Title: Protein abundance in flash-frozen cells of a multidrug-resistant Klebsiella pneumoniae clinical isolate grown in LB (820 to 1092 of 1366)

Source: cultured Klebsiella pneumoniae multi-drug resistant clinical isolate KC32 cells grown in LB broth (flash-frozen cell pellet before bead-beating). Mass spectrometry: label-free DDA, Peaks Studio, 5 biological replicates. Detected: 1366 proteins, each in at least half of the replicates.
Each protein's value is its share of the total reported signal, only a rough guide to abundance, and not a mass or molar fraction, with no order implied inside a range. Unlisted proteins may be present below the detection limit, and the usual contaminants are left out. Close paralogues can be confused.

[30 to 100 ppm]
gene	protein
acpP	Acyl carrier protein
aroA	3-phosphoshikimate 1-carboxyvinyltransferase
asnA	Aspartate--ammonia ligase
bamD	Outer membrane protein assembly factor BamD
bepA	Beta-barrel assembly-enhancing protease
betA	Oxygen-dependent choline dehydrogenase
btuE	Thioredoxin/glutathione peroxidase BtuE
cpoB	Cell division coordinator CpoB
cysD	Sulfate adenylyltransferase subunit 2
cysN	Sulfate adenylyltransferase subunit 1
dnaX	DNA polymerase III subunit gamma/tau
dusA	tRNA-dihydrouridine(20/20a) synthase
eco	Ecotin
fabA	3-hydroxydecanoyl-[acyl-carrier-protein] dehydratase
fadR	Fatty acid metabolism regulator protein
ftsP	Cell division protein FtsP
garD	Galactarate dehydratase (L-threo-forming)
garR	2-hydroxy-3-oxopropionate reductase
glgA	Glycogen synthase
gloB	Hydroxyacylglutathione hydrolase
glpB	Anaerobic glycerol-3-phosphate dehydrogenase subunit B
gluQ	Glutamyl-Q tRNA(Asp) synthetase
gpsA	Glycerol-3-phosphate dehydrogenase
hcp	Hydroxylamine reductase
hfq	RNA-binding protein Hfq
hscA	Chaperone protein HscA
hscB	Co-chaperone protein HscB
hslV	ATP-dependent protease subunit HslV
ibpA	Small heat shock protein IbpA
KPHS_00050	Regulatory ATPase RavA
KPHS_00080	D-ribose transporter ATP binding protein
KPHS_00240	Coproporphyrinogen-III oxidase
KPHS_00330	Probable acyltransferase FabY
KPHS_00870	Bifunctional aspartokinase/homoserine dehydrogenase
KPHS_01030	Morphology and auto-aggregation control protein
KPHS_01500	Adenylate cyclase
KPHS_01520	LPS-assembly lipoprotein LptM
KPHS_01570	DNA helicase II
KPHS_01710	Dienelactone hydrolase
KPHS_02330	Methionine synthase
KPHS_02460	Aspartokinase
KPHS_02690	UPF0337 protein YjbJ
KPHS_02700	Zinc uptake regulation protein
KPHS_02760	Replicative DNA helicase
KPHS_02770	Alanine racemase
KPHS_03460	Proline/betaine transporter
KPHS_04520	2',3'-cyclic-nucleotide 2'-phosphodiesterase/3'-nucleotidase
KPHS_04580	Translocation and assembly module subunit TamA
KPHS_07020	Inosine/xanthosine triphosphatase
KPHS_08210	8-oxo-dGTP diphosphatase
KPHS_09340	VOC domain-containing protein
KPHS_09600	Omega-amidase YafV
KPHS_11060	Riboflavin biosynthesis protein RibD
KPHS_12180	Thioredoxin protein
KPHS_13240	Sucrose-6-phosphate hydrolase
KPHS_13360	Uncharacterized protein
KPHS_14370	Ferrienterobactin receptor
KPHS_15140	Zinc ribbon-containing protein
KPHS_15290	Ribonucleotide monophosphatase NagD
KPHS_15920	Aldose 1-epimerase
KPHS_16380	Molybdenum cofactor biosynthesis protein B
KPHS_16660	Flavin reductase like domain-containing protein
KPHS_16950	Isoaspartyl peptidase
KPHS_17060	serine-type D-Ala-D-Ala carboxypeptidase
KPHS_17830	NADH oxidoreductase for HCP
KPHS_18330	Amidase
KPHS_18720	CoA-binding protein
KPHS_19560	Uncharacterized protein
KPHS_19630	Pseudouridine synthase
KPHS_19640	7-methyl-GTP pyrophosphatase
KPHS_19700	3-oxoacyl-[acyl-carrier-protein] reductase
KPHS_20560	CTP synthase (glutamine hydrolyzing)
KPHS_20770	Scaffolding protein for murein-synthesising holoenzyme
KPHS_21050	Glutamate dehydrogenase
KPHS_21410	Enzyme with a phophatase-like domain
KPHS_21790	Aconitate hydratase
KPHS_22350	Intracellular protease/amidase
KPHS_23840	RNA helicase
KPHS_23930	Glutamate dehydrogenase
KPHS_24810	carboxypeptidase Taq
KPHS_25010	GntR family transcriptional regulator
KPHS_25030	Dipeptidyl carboxypeptidase
KPHS_26520	Glyceraldehyde-3-phosphate dehydrogenase
KPHS_28800	TonB-dependent receptor
KPHS_31200	ATP synthase subunit
KPHS_31440	5-methyltetrahydropteroyltriglutamate-homocysteine methyltransferase
KPHS_32130	Nitrate/nitrite response regulator protein NarL
KPHS_32820	Cold shock protein E
KPHS_33270	UPF0260 protein KPHS_33270
KPHS_33390	RutC family protein YoaB
KPHS_33890	HTH-type transcriptional regulator HexR
KPHS_34290	YecA family protein
KPHS_34360	Amino-acid ABC transporter ATP-binding protein YecC
KPHS_35030	Polymyxin resistance protein B
KPHS_35080	diguanylate cyclase
KPHS_35290	serine-type D-Ala-D-Ala carboxypeptidase
KPHS_35300	Exodeoxyribonuclease I
KPHS_35700	Surface assembly of capsule
KPHS_35910	Transcriptional regulatory protein BaeR
KPHS_36090	Fructose-bisphosphate aldolase class 1
KPHS_36130	Universal stress protein
KPHS_36200	ATP-binding protein
KPHS_37480	Glutamate-pyruvate aminotransferase AlaA
KPHS_37510	Phosphatase
KPHS_37560	Uncharacterized Nudix hydrolase YfcD
KPHS_37780	Semialdehyde dehydrogenase NAD-binding domain-containing protein
KPHS_37850	Transporting ATPase
KPHS_38120	Pyruvate decarboxylase
KPHS_38670	NADP-dependent malic enzyme
KPHS_38750	ArsC family reductase
KPHS_38850	Glycine cleavage system transcriptional repressor
KPHS_39250	Enhanced serine sensitivity
KPHS_39920	T-protein
KPHS_39960	Iron-regulated membrane protein
KPHS_42120	YqcC-like domain-containing protein
KPHS_43690	DUF1889 family protein
KPHS_44080	2-octaprenyl-6-methoxyphenyl hydroxylase
KPHS_44480	Ribosomal RNA small subunit methyltransferase E
KPHS_44680	ornithine decarboxylase
KPHS_45420	Aminotransferase
KPHS_45580	Alcohol dehydrogenase
KPHS_45630	1-acyl-sn-glycerol-3-phosphate acyltransferase
KPHS_45690	NADPH:quinone oxidoreductase MdaB
KPHS_47420	ABC transporter periplasmic substrate-binding protein
KPHS_47520	Ribosome hibernation promoting factor
KPHS_49460	Alpha-1,4 glucan phosphorylase
KPHS_49550	HTH-type transcriptional regulator GntR
KPHS_49560	Quercetin 2,3-dioxygenase
KPHS_49570	Dehydrogenase
KPHS_50670	Biotin sulfoxide reductase
KPHS_51180	Divergent polysaccharide deacetylase family protein
KPHS_51310	Lipopolysaccharide heptosyltransferase 3
KPHS_51640	guanosine-3',5'-bis(diphosphate) 3'-diphosphatase
KPHS_51980	Carboxymuconolactone decarboxylase-like domain-containing protein
KPHS_52660	DUF3748 domain-containing protein
KPHS_52740	Sugar phosphatase YidA
KPHS_52870	Quinone reductase
lldD	L-lactate dehydrogenase
lplA	Lipoate-protein ligase A
lpxB	Lipid-A-disaccharide synthase
miaA	tRNA dimethylallyltransferase
mtnC	Enolase-phosphatase E1
murB	UDP-N-acetylenolpyruvoylglucosamine reductase
murF	UDP-N-acetylmuramoyl-tripeptide--D-alanyl-D-alanine ligase
mutM	Formamidopyrimidine-DNA glycosylase
nagK	N-acetyl-D-glucosamine kinase
nfuA	Fe/S biogenesis protein NfuA
pcp	Pyrrolidone-carboxylate peptidase
pqqC	Pyrroloquinoline-quinone synthase
purC	Phosphoribosylaminoimidazole-succinocarboxamide synthase
queE	7-carboxy-7-deazaguanine synthase
rcsD	Phosphotransferase RcsD
rlmD	23S rRNA (uracil(1939)-C(5))-methyltransferase RlmD
rlmE	Ribosomal RNA large subunit methyltransferase E
rnt	Ribonuclease T
rpiA	Ribose-5-phosphate isomerase A
rpsN	Small ribosomal subunit protein uS14
rsmH	Ribosomal RNA small subunit methyltransferase H
secD	Protein translocase subunit SecD
secY	Protein translocase subunit SecY
slmA	Nucleoid occlusion factor SlmA
trmH	tRNA (guanosine(18)-2'-O)-methyltransferase
tsaC	Threonylcarbamoyl-AMP synthase
ubiD	3-octaprenyl-4-hydroxybenzoate carboxy-lyase
ubiK	Ubiquinone biosynthesis accessory factor UbiK
ung	Uracil-DNA glycosylase
ureB	Urease subunit beta

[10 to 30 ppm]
gene	description
argE	Acetylornithine deacetylase
argP	HTH-type transcriptional regulator ArgP
birA	Bifunctional ligase/repressor BirA
cbiD	Cobalt-precorrin-5B C(1)-methyltransferase
cutC	PF03932 family protein CutC
dnaJ	Chaperone protein DnaJ
hda	DnaA regulatory inactivator Hda
hflX	GTPase HflX
iolE	Inosose dehydratase
iraP	Anti-adapter protein IraP
ispE	4-diphosphocytidyl-2-C-methyl-D-erythritol kinase
KPHS_00190	Thiol:disulfide interchange protein
KPHS_04140	DNA mismatch repair protein MutL
KPHS_04590	Autotransporter assembly complex protein TamB
KPHS_04760	Soluble cytochrome b562
KPHS_05000	HTH-type transcriptional regulator TreR
KPHS_05010	Magnesium-transporting ATPase, P-type 1
KPHS_05050	Cytoplasmic protein
KPHS_06220	Carbon starvation protein
KPHS_07700	Pseudouridine synthase
KPHS_07760	Arabinose operon regulatory protein
KPHS_08300	Nicotinate-nucleotide pyrophosphorylase [carboxylating]
KPHS_08610	Carbonic anhydrase
KPHS_09440	Lipoprotein
KPHS_10550	Beta-lactamase/D-alanine carboxypeptidase
KPHS_13060	YdgH/BhsA/McbA-like domain-containing protein
KPHS_13260	Sucrose porin
KPHS_13320	ABC transporter
KPHS_15250	PhoH-like protein
KPHS_15750	Cytochrome d terminal oxidase polypeptide subunit II
KPHS_16170	Pectinesterase
KPHS_16620	Glycosyl transferase family 3 N-terminal domain-containing protein
KPHS_16790	Transcriptional regulator MntR
KPHS_17890	Macrolide transporter subunit MacA
KPHS_18030	Replication-associated recombination protein A
KPHS_18600	Paraquat-inducible protein B
KPHS_18630	endopeptidase La
KPHS_19510	dihydroorotase
KPHS_19650	Large ribosomal RNA subunit accumulation protein YceD
KPHS_21030	DNA topoisomerase III
KPHS_21730	Protein yciN
KPHS_21890	DEOR-type transcriptional regulator
KPHS_24270	Dihydromonapterin reductase
KPHS_28120	Stationary-phase-induced ribosome-associated protein
KPHS_28850	NAD(P)-binding dehydrogenase
KPHS_30060	Diguanylate cyclase
KPHS_30400	Acetolactate synthase, catabolic
KPHS_30410	diacetyl reductase [(S)-acetoin forming]
KPHS_30610	Gluconate dehydrogenase cytochrome c subunit, putative
KPHS_31230	Cysteine desulfurase activator complex subunit SufD
KPHS_31240	Cysteine desulfurase ATPase component
KPHS_31790	YciI domain protein
KPHS_33140	TonB-dependent siderophore receptor
KPHS_33190	Alanine racemase
KPHS_33710	Enzyme
KPHS_34130	Trehalose-6-phosphate synthase
KPHS_34220	DUF2766 domain-containing protein
KPHS_34390	L-cystine-binding protein TcyJ
KPHS_35800	Chaperone
KPHS_36720	Enzyme
KPHS_38380	Sulfate/thiosulfate transporter subunit
KPHS_39320	Iron-sulfur cluster assembly scaffold protein IscU
KPHS_39650	Signal peptidase I
KPHS_39800	Phosphatidylserine synthase
KPHS_40680	Aspartyl/asparaginy/proline hydroxylase domain-containing protein
KPHS_42070	Glucarate dehydratase
KPHS_42110	tRNA pseudouridine synthase C
KPHS_42620	Precorrin-8X methylmutase
KPHS_43290	LacI transcriptional regulator
KPHS_44100	UPF0149 protein KPHS_44100
KPHS_44500	UPF0301 protein KPHS_44500
KPHS_44590	Heme chaperone HemW
KPHS_45460	S-transferase
KPHS_46100	DNA-binding transcriptional activator EvgA
KPHS_46310	Enzyme, ferredoxin reductase-like, FAD-linked, NADP-linked
KPHS_46330	Transcription regulator PadR N-terminal domain-containing protein
KPHS_47580	Aerobic respiration control sensor protein
KPHS_47840	Protease TldD
KPHS_49220	Heat shock protein 15
KPHS_49850	Ribosomal RNA small subunit methyltransferase D
KPHS_50320	2-dehydro-3-deoxygluconokinase
KPHS_50580	Periplasmic dipeptide transport protein
KPHS_52450	Acetolactate synthase
leuC	3-isopropylmalate dehydratase large subunit
mtnD	Acireductone dioxygenase
nadA	Quinolinate synthase
nadK	NAD kinase
nudJ	Phosphatase NudJ
obg	GTPase Obg
pal	Peptidoglycan-associated lipoprotein
panZ	PanD regulatory factor
parE	DNA topoisomerase 4 subunit B
pcm	Protein-L-isoaspartate O-methyltransferase
pyrF	Orotidine 5'-phosphate decarboxylase
rbn	Ribonuclease BN
ruvB	Holliday junction branch migration complex subunit RuvB
sbcD	Nuclease SbcCD subunit D
selU	tRNA 2-selenouridine synthase
tatB	Sec-independent protein translocase protein TatB
trhO	tRNA uridine(34) hydroxylase
trmL	tRNA (cytidine(34)-2'-O)-methyltransferase
trpA	Tryptophan synthase alpha chain
trpF	Multifunctional fusion protein
xerC	Tyrosine recombinase XerC
xerD	Tyrosine recombinase XerD
yihI	Der GTPase-activating protein YihI